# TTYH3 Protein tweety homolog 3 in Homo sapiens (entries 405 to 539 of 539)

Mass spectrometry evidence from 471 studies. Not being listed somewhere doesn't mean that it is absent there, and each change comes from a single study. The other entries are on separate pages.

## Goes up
- Nutlin-3a (24 h) vs DMSO, in RFX7 knock-out cells — human U2OS osteosarcoma cells — 1.9-fold (n=10)
- laminar shear stress vs static — human umbilical vein endothelial cells (HUVEC) cultured under flow or static conditions — 2-fold (n=4)
- oscillatory shear stress vs static — human umbilical vein endothelial cells (HUVEC) cultured under flow or static conditions — 1.9-fold (n=4)

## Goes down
- riboflavin-deficient vs 1 µM riboflavin medium, 96 h — human A375 melanoma cells — 1.8-fold (n=5)
- CR-1-31-B (10 nM, 36 h) vs DMSO — human A375 melanoma cells — 1.5-fold (n=4)
- CR-1-31-B (10 nM, 36 h) vs DMSO — BRAF-inhibitor-resistant human A375R melanoma cells selected with PLX4032 — 1.7-fold (n=4)
- SARS-CoV-2 infection (24 h) vs uninfected — human A549-ACE2 cells — 1.5-fold (n=2)
- nsp15 K290A EndoU mutant vs wild-type SARS-CoV-2 (72 h) — human stem cell-derived lung alveolar type II epithelial cells — 1.8-fold (n=3)
- LPS (24 h) vs untreated — differentiated polarized monolayers of human ARPE-19 cells — 1.9-fold (n=3)
- interferon gamma vs untreated — cultured human brain endothelial cells — 1.6-fold (n=3)
- novel reassortant OROV infection vs mock — brain organoids derived from human induced pluripotent stem cells — 1.7-fold (n=3)
- 3D culture vs 2D culture — human C3A hepatocellular carcinoma cells — 2.6-fold (n=3)
- TNFa-mix vs untreated — human Caco-2 cells — 1.9-fold (n=6)
- SARS-CoV-2 infection (24 h) vs mock — human Calu-3 cells — 1.7-fold (n=3)
- alpha variant SARS-CoV-2 (3 days) vs not infected — human Calu-3 lung adenocarcinoma cells — 1.4-fold (n=3)
- Plasmax vs DMEM culture medium — human CRL-1620 brain cancer cells — quantified only in DMEM (n=3)
- Plasmax vs EMEM culture medium — human CRL-1620 brain cancer cells — quantified only in EMEM (n=3)
- rosiglitazone vs solvent control — adipocytes differentiated in culture from stromal vascular fraction cells of human subcutaneous adipose tissue — 2.2-fold (n=7)
- embryoid body differentiation vs undifferentiated stem cells — embryoid bodies differentiated from human HS980 embryonic stem cells vs human HS980 embryonic stem cells — 1.3-fold (n=3)
- Q-VD-OPh vs DMSO vehicle — normal human epidermal keratinocytes cultured from neonatal foreskin — 5.9-fold (n=3)
- 5 µM FRB56 vs untreated — patient-derived GNS166 glioma stem cells cultured as adherent neural stem cell cultures — 1.8-fold (n=4)
- BRG1 knockout after 8 months vs early time point — human HCT116 colorectal cancer cells — 1.6-fold (n=2)
- BI03058451 (1 µM, 24 h) vs DMSO — human HEK293 cells — 1.9-fold (n=3)
- cycloheximide (100 µg/ml, 24 h) vs DMSO — human HEK293 cells — 2-fold (n=3)
- CC-885 (1 µM, 24 h) vs DMSO — human HEK293 cells — 1.9-fold (n=3)
- ATP5F1B knockout vs wild type — human HEK293 cells — 1.6-fold (n=3)
- SDHA knockout vs control — human HEK293 cells — 2.1-fold (n=3)
- hypoxia (1% O2, 1 week) vs normoxia (21% O2) — human HEK293 wild-type cells — 3.3-fold (n=3)
- CRISTA (SMIM26) knockout vs scramble control — mitochondria isolated from human HEK293T cells — 1.7-fold (n=4)
- DMAC1 knockout vs wild type — human HEK293T cells — 1.5-fold (n=3)
- NDUFS2 knockout vs wild type — human HEK293T cells — 1.6-fold (n=3)
- TIMMDC1 knockout vs wild type — human HEK293T cells — 1.8-fold (n=3)
- HNF4A DNA-binding domain deletion vs wild type, at day 16 — immature hepatocytes (day 16 of differentiation) derived from human embryonic stem cells — 1.6-fold (n=4)
- HCMV infection (48 h) vs mock, in ZAP knockout cells — human HFF-1 foreskin fibroblasts — 1.8-fold (n=4)
- HCMV infection (72 h) vs mock, in ZAP knockout cells — human HFF-1 foreskin fibroblasts — 1.8-fold (n=4)
- narciclasine (24 h) vs DMSO — human HMC3 microglial cells — 2.3-fold (n=3)
- elesclomol with CuCl2 vs vehicle (DMSO) — human HT-1080 fibrosarcoma cells — 1.5-fold (n=3)
- NCGC-6782 (1 µM, 24 h) vs DMSO — human HT-1080 cells — 1.7-fold (n=4)
- induced hepatocytes vs iPSCs, both control — induced hepatocytes differentiated from human iPSCs in culture vs human induced pluripotent stem cells — 2.7-fold (n=5)
- iPSC 201B7 vs parental dermal fibroblasts — human induced pluripotent stem cells 201B7 vs human dermal fibroblasts HDF1388 in culture — 6.9-fold (n=3)
- JC polyomavirus infection (day 21) vs mock infection — small extracellular vesicles from the supernatant of human iPSC-derived astrocytes — 1.5-fold (n=4)
- JC polyomavirus infection (day 28) vs mock infection — small extracellular vesicles from the supernatant of human iPSC-derived astrocytes — 1.7-fold (n=4)
- TNFα and IL-1β stimulation (14 days) vs unstimulated — small extracellular vesicles from the supernatant of human iPSC-derived astrocytes — 2.6-fold (n=5)
- chronic BRAF-inhibitor resistant vs parental, both DMSO-treated — human K029A melanoma cells — 5.3-fold (n=3)
- pitavastatin plus GGPP vs pitavastatin alone, in BRAF-inhibitor resistant cells — human K029A melanoma cells — 1.3-fold (n=3)
- differentiation day 2 (48 h) vs proliferating myoblasts (day -1) — immortalized human KM155C25 skeletal muscle satellite cells — 1.4-fold (n=3)
- differentiation day 3 (72 h) vs proliferating myoblasts (day -1) — immortalized human KM155C25 skeletal muscle satellite cells — 1.4-fold (n=3)
- differentiation day 4 (96 h) vs proliferating myoblasts (day -1) — immortalized human KM155C25 skeletal muscle satellite cells — 1.3-fold (n=3)
- MALAT1 knockdown vs negative control — human LM3 hepatocellular carcinoma cells — 2-fold (n=3)
- compound T (48 h) vs DMSO — human LNCaP cells — 2.5-fold (n=3)
- tamoxifen-resistant (TAMR) vs parental, both serum-starved and unstimulated — human MCF7 breast cancer cells — 6.7-fold (n=3)
- tamoxifen-resistant (TAMR) cells with 4-hydroxytamoxifen vs parental cells in normal medium — human MCF7 breast cancer cells — 3.2-fold (n=3)
- long-term estrogen deprivation vs parental regular medium — human MCF7 breast cancer cells — 2.1-fold (n=3)
- TR-57 (150 nM, 48 h) vs DMSO vehicle — human MDA-MB-231 triple-negative breast cancer cells — 3.2-fold (n=11)
- TA shRNA knockdown vs wild type (10 days) — human MKL-1 Merkel cell carcinoma cells — 3-fold (n=3)
- 100 nM crenolanib vs DMSO control — extracellular vesicles secreted by human MOLM-14 acute myeloid leukemia cells — 2.1-fold (n=3)
- 10 nM crenolanib plus 50 nM HPI-1 vs DMSO control — extracellular vesicles secreted by human MOLM-14 acute myeloid leukemia cells — 1.8-fold (n=3)
- M1 polarization (LPS + IFN-gamma) vs M2 polarization (IL-4 + IL-13) — in vitro polarized macrophages derived from blood monocytes of healthy donors — 3-fold (n=3)
- compound T (48 h) vs DMSO — human PC3 cells — 1.5-fold (n=3)
- 12 h after enzymatic dissociation vs undissociated monolayer — human induced pluripotent stem cell-derived retinal pigment epithelium monolayers — 1.3-fold (n=3)
- 48 h after enzymatic dissociation vs undissociated monolayer — human induced pluripotent stem cell-derived retinal pigment epithelium monolayers — 1.8-fold (n=3)
- palbociclib 6 days vs 2 days — human RPE1 cells arrested in G1 with palbociclib — 1.7-fold (n=3)
- rosiglitazone vs DMSO (4 days) — in vitro differentiated human SGBS adipocytes — 1.9-fold (n=4)
- 10 µM TBBPA vs DMSO (4 days) — in vitro differentiated human SGBS adipocytes — 1.6-fold (n=4)
- 10 µM TCBPA vs DMSO (4 days) — in vitro differentiated human SGBS adipocytes — 1.7-fold (n=4)
- rosiglitazone vs DMSO (8 days) — in vitro differentiated human SGBS adipocytes — 2-fold (n=3)
- 10 µM TCBPA vs DMSO (8 days) — in vitro differentiated human SGBS adipocytes — 1.7-fold (n=4)
- CDS2 knockout vs control sgRNA — human SK-MEL-2 melanoma cells — 2-fold (n=4)
- 4 days vs 0 min of differentiation — human pluripotent stem cells differentiating into cerebral organoids — 1.4-fold (n=4)
- CPSF6 knockdown vs non-silencing control, both at 37 °C — human U-2 OS osteosarcoma cells — 1.8-fold (n=4)
- CPSF6 knockdown vs non-silencing control, both at 32 °C — human U-2 OS osteosarcoma cells — 1.6-fold (n=4)

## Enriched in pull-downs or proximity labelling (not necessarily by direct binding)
- HA-SARS-CoV-2 NSP6 pull-down vs control pull-down — anti-HA pull-downs from human A549 cells expressing HA-tagged viral proteins — quantified only in SARS2 NSP6 (n=4)
- anti-PD-L1 proximity biotinylation pull-down vs IgG1 isotype control — streptavidin pull-downs of surface proximity-biotinylated proteins from human BLM melanoma cells — 4.4-fold (n=3)
- miniTurbo-NEDD4-1 proximity labeling vs miniTurbo alone — streptavidin pull-downs of biotinylated proteins from human T-REx Flp-In HEK293 cells expressing Flag-miniTurbo — quantified only in NEDD4-1 bait (n=2)
- 10 uM Rabazi probe vs 10 uM rabeprazole without azide — probe-labelling pull-downs from human HEK293 MSR cells — 2.4-fold (n=3)
- TMEM192-3xHA vs TMEM192-2xFLAG IP, in parental cells — lysosome immunoprecipitations from human 293T cells expressing tagged TMEM192 — quantified only in PAR HA LysoIP (n=4)
- TMEM192-3xHA vs TMEM192-2xFLAG IP, in TECPR2 mutant cells — lysosome immunoprecipitations from human 293T cells expressing tagged TMEM192 — 43-fold (n=4)
- biotinylated glycoproteins vs non-biotinylated background, TECPR2 mutant cells — cell surface of human 293T cells — 100-fold (n=4)
- YnPal probe vs palmitic acid control — NeutrAvidin pull-downs of clicked lipid-probe-labelled proteins from human HEK293T cells — quantified only in YnPal wild type (n=2)
- with hydroxylamine vs without hydroxylamine — acyl-biotin exchange pull-downs from human HEK293T cells — 7.1-fold (n=2)
- FLAG-TAZ S89A pull-down vs GFP control pull-down — anti-FLAG pull-downs from human umbilical vein endothelial cells (HUVECs) transduced with adenovirus — 2.4-fold (n=3)
- FLAG-YAP S127A pull-down vs GFP control pull-down — anti-FLAG pull-downs from human umbilical vein endothelial cells (HUVECs) transduced with adenovirus — 80-fold (n=3)
- mEGFP-SEC22B pull-down vs mEGFP alone pull-down — GFP-Trap pull-downs from lentivirally transduced human HUVECs — quantified only in SEC22B-GFP (n=3)
- galectin-9 IP vs isotype IgG IP — anti-galectin-9 immunoprecipitates from human monocyte-derived dendritic cells vs anti-IgG isotype control immunoprecipitates from human monocyte-derived dendritic cells — quantified only in Gal9 IP (n=3)
- endocytosed biotinylated capture vs control capture, hypoxia — streptavidin pull-downs from patient-derived glioblastoma culture U3017MG — 4.6-fold (n=3)
- surface-biotinylated capture vs control capture, normoxia — streptavidin pull-downs from human U87MG glioma cells — quantified only in Surface normoxia (n=3)
- endocytosed biotinylated capture vs control capture, normoxia — streptavidin pull-downs from human U87MG glioma cells — quantified only in Endocytosed normoxia (n=3)
- endocytosed biotinylated capture vs control capture, hypoxia — streptavidin pull-downs from human U87MG glioma cells — quantified only in Endocytosed hypoxia (n=3)

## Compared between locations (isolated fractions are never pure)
- late vs early endosomes, infected without amphotericin B — Homo sapiens A549 cells — 5.2-fold higher (n=3)
- density fraction 4 (endo-lysosomal-enriched EVs) vs fraction 1 (plasma membrane-enriched EVs) — extracellular vesicles isolated by density gradient from postmortem brain tissue of individuals with Alzheimer's disease — 1.8-fold higher (n=8)
- density fraction 7 (mitochondria-enriched EVs) vs fraction 4 (endo-lysosomal-enriched EVs) — extracellular vesicles isolated by density gradient from postmortem brain tissue of individuals with Alzheimer's disease — 1.7-fold lower (n=8)
- density fraction 8 vs fraction 1 — extracellular vesicles isolated by density gradient from postmortem brain tissue of individuals with Alzheimer's disease — 3-fold lower (n=5)
- P2 subpopulation vs unfractionated bulk sEVs — Homo sapiens cardiac progenitor cells extracellular vesicles — 3.2-fold higher (n=4)
- P1 vs P2 subpopulation — small extracellular vesicles from human cardiac progenitor cell cultures, SEC-separated — 3.3-fold lower (n=4)
- P3 vs P2 subpopulation — small extracellular vesicles from human cardiac progenitor cell cultures, SEC-separated — 2.9-fold lower (n=4)
- isolated cerebral vessels vs bulk cortical tissue — cortical brain tissue of healthy adult humans — 3.1-fold lower (n=4)
- supermeres vs extracellular vesicle pellet, 2D culture — conditioned medium of human DiFi colorectal cancer cells — quantified only in EV pellet 2D (n=3)
- supermeres vs extracellular vesicle pellet, 3D culture — conditioned medium of human DiFi colorectal cancer cells — quantified only in EV pellet 3D (n=3)
- non-vesicular fraction vs small EVs — conditioned medium of human DiFi colorectal cancer cells grown in a 3D hollow-fiber bioreactor — 8.6-fold lower (n=4)
- fibroblasts vs iPSCs — Homo sapiens — 3.1-fold higher (n=3)
- foreskin fibroblasts vs H9 embryonic stem cells — Homo sapiens — 1.7-fold higher (n=3)
- foreskin fibroblasts vs HS980 embryonic stem cells — Homo sapiens — 1.8-fold higher (n=3)
- nuclear vs cytoplasmic fraction, mock-infected — Homo sapiens foreskin fibroblasts — 5.2-fold lower (n=3)
- microsomes vs cell lysate — human HEK293T cells expressing cleavable epitope-tagged REEP5 — 1.6-fold higher (n=3)
- hepatic stellate cells vs hepatocytes — Homo sapiens — 52-fold higher (n=3)
- 100,000 g pellet vs 10,000 g pellet — extracellular vesicles from conditioned medium of human Jurkat cells — 8.1-fold higher (n=3)
- KURAMOCHI vs NIHOVCAR3 cells — Homo sapiens — 1.7-fold higher (n=6)
- CD44-negative GLAST-negative oligodendrocyte-like cells vs CD44-positive GLAST-positive astrocyte-like cells — sorted cells of the IDH1-mutant astrocytoma-derived line LGG275 after growth factor withdrawal — 2.1-fold lower (n=3)
- liver sinusoidal endothelial cells vs hepatocytes — Homo sapiens — 7.8-fold higher (n=3)
- MoVes vs small EVs — extracellular vesicles from human MDA-MB-231 breast cancer cells — 5.8-fold lower (n=3)
- extracellular vesicle fraction vs soluble factor fraction — serum-free conditioned medium of human MRC5 lung fibroblasts — 22-fold higher (n=5)
- hSYN1::dTomato+ neurons vs SOX2::EGFP+ progenitors at day 60 — Homo sapiens — 1.3-fold higher (n=3)
- small extracellular vesicles vs cell lysate — human SW480 colorectal cancer cells — quantified only in SW480 sEV (n=3)
- small extracellular vesicles vs cell lysate — human SW620 colorectal cancer cells — quantified only in SW620 sEV (n=3)

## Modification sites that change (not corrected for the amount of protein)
- S437 phosphorylation (Q9C0H2): CRP-XL (10 µg/ml, 5 min) vs resting — washed blood platelets from healthy adult volunteers — 2.2-fold higher (n=5)
- S437 phosphorylation (Q9C0H2): Prostetin (250 nM, 1 h) vs DMSO, both stimulated with bFGF — human D425 medulloblastoma cells — 1.4-fold lower (n=3)
- S437 phosphorylation (Q9C0H2): lapatinib (24 h) vs DMSO — human OE19 oesophageal adenocarcinoma cells — 1.8-fold higher (n=3)
- S437 phosphorylation (Q9C0H2): DYRK1B-SFB overexpression (doxycycline, 36 h) vs DYRK1B control line — human RPE1 epithelial cells — 5.3-fold higher (n=2)
- S437 phosphorylation (Q9C0H2): DYRK1A(WT)-SFB overexpression vs parental — human RPE-1 retinal pigment epithelial cells — 1.4-fold higher (n=4)
- S437 phosphorylation (Q9C0H2): kinase-dead DYRK1A(K188R)-SFB vs wild-type DYRK1A-SFB overexpression — human RPE-1 retinal pigment epithelial cells — 1.8-fold lower (n=4)
- S496 phosphorylation (Q9C0H2): hypoxia and glucose deprivation vs normoxia and glucose-replete — human 5637 bladder cancer cells — quantified only in 5637 normoxia (n=3)
- S496 phosphorylation (Q9C0H2): 30 min anti-IgM stimulation vs unstimulated, both with DMSO solvent — human BL-2 Burkitt lymphoma cells — 1.3-fold lower (n=2)
- S496 phosphorylation (Q9C0H2): 10% serum (10 min) vs untreated — human cardiac myocytes (HCM) in culture — 1.5-fold lower (n=4)
- S496 phosphorylation (Q9C0H2): 10% serum (10 min) vs untreated — human DLD-1 cells — 1.7-fold lower (n=4)
- S496 phosphorylation (Q9C0H2): MRTX1257 (24 h) vs DMSO — human NCI-H358 lung cancer cells — 1.4-fold higher (n=4)
- S496 phosphorylation (Q9C0H2): SCF (30 min) vs untreated — human skin-derived mast cells cultured from skin — 2.3-fold lower (n=3)
- S496 phosphorylation (Q9C0H2): SCF (30 min) vs untreated — human skin-derived mast cells cultured from foreskin tissue — 2.3-fold lower (n=3)
- S496 phosphorylation (Q9C0H2): LB-100 (4 µM, 12 h) vs untreated — human SW-480 colorectal adenocarcinoma cells — 2-fold lower (n=4)
- S500 phosphorylation (Q9C0H2): 10% serum (10 min) vs untreated — human HepG2 cells — 84-fold higher (n=4)
- S519 phosphorylation (Q9C0H2): monkeypox virus infection (24 h) vs mock — human foreskin fibroblast HFF-1 cells — 3.2-fold lower (n=5)
- S519 phosphorylation (Q9C0H2): cisplatin for 24 h vs untreated, V5-CT45 cells — human OVCAR5 ovarian cancer cells — 2.2-fold higher (n=4)
- S519 phosphorylation (Q9C0H2): 10 µM ALGERNON (72 h) vs untreated — human U251 glioblastoma cells — 1.7-fold lower (n=4)
- S520 phosphorylation (Q9C0H2): monkeypox virus infection (24 h) vs mock — human foreskin fibroblast HFF-1 cells — quantified only in mock 24 h (n=5)
- S522 phosphorylation (Q9C0H2): DYRK1A(WT)-SFB overexpression vs parental — human RPE-1 retinal pigment epithelial cells — 1.5-fold higher (n=4)
- S522 phosphorylation (Q9C0H2): kinase-dead DYRK1A(K188R)-SFB vs wild-type DYRK1A-SFB overexpression — human RPE-1 retinal pigment epithelial cells — 1.9-fold lower (n=4)